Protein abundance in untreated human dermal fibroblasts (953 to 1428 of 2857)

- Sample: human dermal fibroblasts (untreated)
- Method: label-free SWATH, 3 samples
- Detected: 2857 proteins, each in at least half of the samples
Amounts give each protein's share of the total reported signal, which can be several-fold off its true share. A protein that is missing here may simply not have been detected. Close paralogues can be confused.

- NDUFA4; 120 ppm
- ZC3HAV1; 120 ppm
- GOPC; 120 ppm
- HPRT1; 120 ppm
- GALNT2; 120 ppm
- NAMPT; 120 ppm
- MARCKS; 120 ppm
- PTPN11; 120 ppm
- STOML2; 120 ppm
- IQGAP2; 120 ppm
- BZW1; 120 ppm
- GTF2I; 120 ppm
- ECPAS; 120 ppm
- RPS27A; 120 ppm
- CRYZ; 120 ppm
- CYB5R1; 120 ppm
- DDX46; 120 ppm
- SUCLA2; 120 ppm
- UNC45A; 120 ppm
- SNX18; 120 ppm
- ADD1; 120 ppm
- TWF1; 120 ppm
- DYNC1LI1; 120 ppm
- DAB2; 120 ppm
- NDUFS3; 120 ppm
- EIF4B; 110 ppm
- EIF3J; 110 ppm
- XPO7; 110 ppm
- LANCL1; 110 ppm
- KRT82; 110 ppm
- SKP1; 110 ppm
- RAB5C; 110 ppm
- PEPD; 110 ppm
- HNRNPL; 110 ppm
- SELENBP1; 110 ppm
- FKBP4; 110 ppm
- SDHA; 110 ppm
- GOLGA3; 110 ppm
- HNRNPA0; 110 ppm
- SRRM2; 110 ppm
- RTN3; 110 ppm
- RTRAF; 110 ppm
- SF3B1; 110 ppm
- HNRNPH3; 110 ppm
- GNG12; 110 ppm
- PSMD8; 110 ppm
- EML2; 110 ppm
- UQCRC2; 110 ppm
- KHDRBS1; 110 ppm
- PLXNB2; 110 ppm
- NCEH1; 110 ppm
- OLA1; 110 ppm
- PSMB3; 110 ppm
- SACM1L; 110 ppm
- EIF3H; 110 ppm
- MGAT1; 110 ppm
- LRPAP1; 110 ppm
- EMC1; 110 ppm
- PMPCB; 110 ppm
- NEDD8; 110 ppm
- PFKM; 110 ppm
- PSMD4; 110 ppm
- CD109; 110 ppm
- SRRT; 110 ppm
- SEC13; 110 ppm
- MAT2A; 110 ppm
- CYB5A; 110 ppm
- CCDC47; 110 ppm
- ACOT9; 110 ppm
- GPX1; 110 ppm
- GSPT1; 110 ppm
- ABCF2; 110 ppm
- TM9SF2; 110 ppm
- DECR1; 100 ppm
- PI4KA; 100 ppm
- ACO1; 100 ppm
- PFDN2; 100 ppm
- ATP6V1E1; 100 ppm
- HNRNPR; 100 ppm
- HSD17B12; 100 ppm
- GABPA; 100 ppm
- DOCK7; 100 ppm
- SLC25A24; 100 ppm
- TM9SF3; 100 ppm
- RAB21; 100 ppm
- EIF4E; 100 ppm
- MYCBP2; 100 ppm
- FAM3C; 100 ppm
- ARHGEF2; 100 ppm
- SMC3; 100 ppm
- SYNPO2; 100 ppm
- DAZAP1; 100 ppm
- AP1G1; 100 ppm
- KANK2; 100 ppm
- TSG101; 100 ppm
- AP2S1; 100 ppm
- HSD17B10; 100 ppm
- PAK2; 100 ppm
- SH3GLB1; 100 ppm
- ABHD14B; 100 ppm
- MLEC; 100 ppm
- GBP1; 100 ppm
- MAPK3; 99 ppm
- EIF3G; 98 ppm
- ALYREF; 98 ppm
- PUF60; 98 ppm
- METAP1; 97 ppm
- TJP1; 97 ppm
- SEC16A; 97 ppm
- CDIPT; 97 ppm
- ILVBL; 97 ppm
- DNAJA2; 97 ppm
- CLINT1; 97 ppm
- NASP; 97 ppm
- DLAT; 97 ppm
- KRT85; 96 ppm
- TBC1D1; 96 ppm
- PGRMC1; 96 ppm
- IGF2BP1; 95 ppm
- PDCD10; 95 ppm
- ASCC3; 95 ppm
- PDLIM4; 95 ppm
- TXLNA; 95 ppm
- ITGA6; 95 ppm
- SLC2A1; 95 ppm
- SRPRA; 94 ppm
- RAD50; 94 ppm
- CDK5RAP3; 94 ppm
- MCM2; 94 ppm
- FKBP2; 94 ppm
- CHCHD3; 94 ppm
- GBA1; 94 ppm
- CPT1A; 93 ppm
- RANBP2; 93 ppm
- SPCS3; 93 ppm
- CDC42EP1; 93 ppm
- PDCD4; 93 ppm
- DHRS7; 93 ppm
- AKR7A2; 93 ppm
- CFH; 93 ppm
- COL5A1; 93 ppm
- TARDBP; 93 ppm
- CBX3; 93 ppm
- HOOK3; 92 ppm
- RIC8A; 92 ppm
- ADK; 92 ppm
- SUN2; 92 ppm
- DNAJC3; 92 ppm
- ZNF326; 92 ppm
- GGH; 91 ppm
- GOLPH3; 91 ppm
- NAPRT; 91 ppm
- ELOC; 91 ppm
- CCN1; 91 ppm
- MAP2K1; 91 ppm
- SFXN1; 91 ppm
- EIF3K; 91 ppm
- BAG3; 91 ppm
- FCHO2; 91 ppm
- PLD3; 90 ppm
- VTA1; 90 ppm
- NPLOC4; 90 ppm
- LXN; 90 ppm
- BLVRB; 90 ppm
- PFDN5; 90 ppm
- TBCD; 90 ppm
- PPP5C; 89 ppm
- CLIP1; 89 ppm
- CSTB; 89 ppm
- MTAP; 89 ppm
- ENO2; 89 ppm
- SURF4; 89 ppm
- NUDT5; 89 ppm
- SMC4; 88 ppm
- TGFBI; 88 ppm
- CPSF6; 88 ppm
- RBPMS; 88 ppm
- RAP1A; 88 ppm
- DECR2; 88 ppm
- NDRG1; 88 ppm
- IDH3A; 88 ppm
- INF2; 88 ppm
- XPNPEP1; 87 ppm
- TRIM25; 87 ppm
- HNRNPF; 87 ppm
- ERAP1; 87 ppm
- TIMM44; 87 ppm
- TCEA1; 87 ppm
- OXCT1; 87 ppm
- IFI16; 87 ppm
- MYBBP1A; 86 ppm
- CBFB; 86 ppm
- COPS8; 86 ppm
- ME1; 86 ppm
- WDR44; 86 ppm
- GNAI3; 86 ppm
- RPL10; 86 ppm
- PDLIM2; 86 ppm
- AIP; 85 ppm
- CTSA; 85 ppm
- MAGT1; 85 ppm
- FAM98A; 85 ppm
- ELOB; 85 ppm
- COPS3; 85 ppm
- EML4; 85 ppm
- PSMD7; 85 ppm
- EIF4G3; 84 ppm
- ACAD9; 84 ppm
- EWSR1; 84 ppm
- SSBP1; 84 ppm
- SLK; 84 ppm
- EIF2A; 84 ppm
- CRABP2; 84 ppm
- GNA11; 84 ppm
- PARP4; 84 ppm
- TBCB; 84 ppm
- ACAT2; 84 ppm
- SQOR; 84 ppm
- PRKAR2A; 83 ppm
- H6PD; 83 ppm
- PFDN6; 83 ppm
- CYB5B; 83 ppm
- SCRN1; 83 ppm
- RPS27; 83 ppm
- PSME3; 83 ppm
- GSDME; 83 ppm
- SUPT6H; 83 ppm
- STAU1; 83 ppm
- DDX39B; 82 ppm
- WASHC5; 82 ppm
- ACBD3; 82 ppm
- SRP14; 82 ppm
- MYADM; 82 ppm
- KIFBP; 82 ppm
- TNS3; 82 ppm
- UBE2Z; 82 ppm
- CIRBP; 82 ppm
- SNRPA1; 82 ppm
- NSUN2; 81 ppm
- DNAJC9; 81 ppm
- FAF2; 81 ppm
- LETM1; 81 ppm
- NIPSNAP3A; 81 ppm
- TMEM33; 81 ppm
- CBR3; 81 ppm
- COX5A; 81 ppm
- ATP13A1; 80 ppm
- DUT; 80 ppm
- NDUFV1; 80 ppm
- HIBADH; 80 ppm
- CNPY2; 80 ppm
- RAB27A; 80 ppm
- PRPS1; 80 ppm
- ATG3; 80 ppm
- PDXK; 80 ppm
- DNAJA1; 79 ppm
- RRAS2; 79 ppm
- C1orf198; 79 ppm
- PDHA1; 79 ppm
- CZIB; 79 ppm
- TIMP3; 79 ppm
- PLAA; 79 ppm
- IPO9; 78 ppm
- SPCS2; 78 ppm
- PSMD9; 78 ppm
- CUL2; 78 ppm
- PICALM; 78 ppm
- ADSL; 78 ppm
- PSMB8; 77 ppm
- NUP153; 77 ppm
- NMT1; 77 ppm
- RPL29; 77 ppm
- COX6C; 77 ppm
- OGDH; 77 ppm
- ADD3; 77 ppm
- GMFB; 77 ppm
- SAE1; 77 ppm
- SSRP1; 76 ppm
- FXR2; 76 ppm
- GLOD4; 76 ppm
- TTLL12; 76 ppm
- DIAPH1; 76 ppm
- EPB41L3; 76 ppm
- COPS7A; 76 ppm
- COL18A1; 76 ppm
- WASF2; 76 ppm
- MTHFD1L; 75 ppm
- SNTB2; 75 ppm
- PBDC1; 75 ppm
- GBF1; 75 ppm
- TLN2; 75 ppm
- PRAF2; 75 ppm
- RELA; 75 ppm
- TM9SF4; 75 ppm
- ATXN2L; 75 ppm
- NUCKS1; 74 ppm
- KPNA4; 74 ppm
- EDF1; 74 ppm
- MCM5; 74 ppm
- TXNDC17; 74 ppm
- SF1; 74 ppm
- EGFR; 74 ppm
- AIMP2; 74 ppm
- CACYBP; 73 ppm
- ARF6; 73 ppm
- HSPBP1; 73 ppm
- PSPH; 73 ppm
- ARFGAP3; 73 ppm
- LNPK; 73 ppm
- IVD; 72 ppm
- STX7; 72 ppm
- MYH14; 72 ppm
- RAB10; 72 ppm
- LMNB2; 72 ppm
- ACADM; 72 ppm
- FAH; 72 ppm
- RAB35; 72 ppm
- NDUFA9; 72 ppm
- MOGS; 72 ppm
- PDIA5; 72 ppm
- NUP155; 72 ppm
- ATP6V0D1; 72 ppm
- NDUFA13; 72 ppm
- EPHX1; 71 ppm
- TECR; 71 ppm
- TOR1AIP1; 71 ppm
- ANKFY1; 71 ppm
- PSIP1; 71 ppm
- RAB5A; 71 ppm
- ARF5; 71 ppm
- H1-10; 71 ppm
- CYC1; 71 ppm
- RAE1; 70 ppm
- SAR1A; 70 ppm
- RAB23; 70 ppm
- KRT20; 70 ppm
- NEXN; 70 ppm
- HEBP1; 70 ppm
- SCYL1; 70 ppm
- DDAH2; 70 ppm
- PLEKHO2; 70 ppm
- TCERG1; 70 ppm
- DDAH1; 70 ppm
- ECI2; 70 ppm
- PPME1; 69 ppm
- MCM6; 69 ppm
- CUL5; 69 ppm
- POR; 69 ppm
- GMPPA; 69 ppm
- PPCS; 69 ppm
- DIABLO; 69 ppm
- RAB32; 68 ppm
- BST1; 68 ppm
- TMED5; 68 ppm
- NXN; 68 ppm
- DRG1; 68 ppm
- FAM98B; 68 ppm
- GFUS; 68 ppm
- RNPS1; 68 ppm
- ZMPSTE24; 67 ppm
- TOP2B; 67 ppm
- PRMT5; 67 ppm
- DNAJC8; 67 ppm
- DOCK5; 67 ppm
- HMGCL; 67 ppm
- ATP2B1; 66 ppm
- CCDC124; 66 ppm
- LYPLA1; 66 ppm
- ACSL4; 66 ppm
- ASAH1; 66 ppm
- NHLRC2; 66 ppm
- VPS29; 65 ppm
- PMM2; 65 ppm
- SMC2; 65 ppm
- USP7; 65 ppm
- EIF2B1; 65 ppm
- MRPL13; 65 ppm
- GMPPB; 65 ppm
- PRNP; 65 ppm
- UBE2I; 65 ppm
- ICAM1; 64 ppm
- DENR; 64 ppm
- DUSP3; 64 ppm
- VBP1; 64 ppm
- MTPN; 64 ppm
- FSTL1; 64 ppm
- NAE1; 63 ppm
- GNS; 63 ppm
- TPM2; 63 ppm
- COLEC12; 63 ppm
- YBX1; 63 ppm
- PRRC2C; 63 ppm
- RHOG; 63 ppm
- UROD; 63 ppm
- GYS1; 63 ppm
- UBLCP1; 63 ppm
- LRRC40; 63 ppm
- PSMF1; 63 ppm
- STXBP3; 63 ppm
- CD276; 63 ppm
- CARM1; 63 ppm
- USP9X; 62 ppm
- SCCPDH; 62 ppm
- SEPTIN5; 62 ppm
- PAFAH1B3; 62 ppm
- PDCD5; 62 ppm
- HMGB3; 62 ppm
- STAT6; 62 ppm
- SERPINB2; 62 ppm
- ZNF207; 62 ppm
- SNRPA; 62 ppm
- GRPEL1; 62 ppm
- DCTN4; 61 ppm
- PRRC1; 61 ppm
- RMDN1; 61 ppm
- DDX23; 61 ppm
- IGFBP3; 61 ppm
- AK1; 61 ppm
- CEMIP; 61 ppm
- PMVK; 61 ppm
- PXN; 61 ppm
- SEC24A; 61 ppm
- RALA; 61 ppm
- YBX3; 61 ppm
- OCIAD1; 60 ppm
- PPFIBP1; 60 ppm
- BLMH; 60 ppm
- GAA; 60 ppm
- TSC2; 60 ppm
- BDH2; 60 ppm
- DFFA; 60 ppm
- MAN2B1; 60 ppm
- GAPVD1; 60 ppm
- ENG; 60 ppm
- NHERF2; 60 ppm
- CPD; 60 ppm
- PPP1R18; 60 ppm
- SNU13; 59 ppm
- HK2; 59 ppm
- ASL; 59 ppm
- RPS26; 59 ppm
- SPTLC1; 59 ppm
- BCAT1; 59 ppm
- MGST3; 59 ppm
- TXNDC12; 59 ppm
- UBXN1; 59 ppm
- LMF2; 59 ppm
- ERC1; 59 ppm
- ATP5ME; 58 ppm
- DENND4A; 58 ppm
- UCHL5; 58 ppm
- TMEM214; 58 ppm
- NEK9; 58 ppm
- CHMP4B; 58 ppm
- EPS8; 58 ppm
- SLC12A4; 58 ppm
- SUMF2; 58 ppm
- SRSF9; 58 ppm
- ATAD3A; 58 ppm
- ITPA; 58 ppm
- NRDC; 58 ppm
- RDH11; 58 ppm
- OSBP; 58 ppm
- RAB3GAP2; 58 ppm
- PPP1CC; 58 ppm
- ARHGAP17; 58 ppm
- COG1; 58 ppm
- SPECC1L; 57 ppm
- LSM12; 57 ppm
- TTC39C; 57 ppm
- VPS4B; 57 ppm
- GYG1; 57 ppm
- SAMM50; 57 ppm
- ALAD; 57 ppm
- PWP1; 57 ppm
- PLP2; 57 ppm